## Calmodulin 3 (CALM1) in Sus scrofa [A0A4X1W1P6]

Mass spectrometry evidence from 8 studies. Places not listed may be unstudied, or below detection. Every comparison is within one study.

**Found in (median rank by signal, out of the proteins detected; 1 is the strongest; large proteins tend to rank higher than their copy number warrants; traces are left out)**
- fermented sausage (Sus scrofa with Lactococcus lactis); #27 of 1900 (1 study)
- peripheral blood mononuclear cells; #59 of 2800 (1 study)
- small intestine submucosa; #160 of 1300 (1 study)
- heart; #410 of 1400 (1 study)
- sperm; #400 of 1300 (1 study)
- vocal fold; #530 of 1600 (1 study)
- pituitary gland; #3600 of 6400 (1 study)

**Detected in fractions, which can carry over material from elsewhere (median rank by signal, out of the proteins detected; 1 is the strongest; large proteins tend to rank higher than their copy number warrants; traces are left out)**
- oviductal fluid, extracellular vesicles; #27 of 180 (1 study)
- seminal plasma, extracellular vesicles; #140 of 1700 (1 study)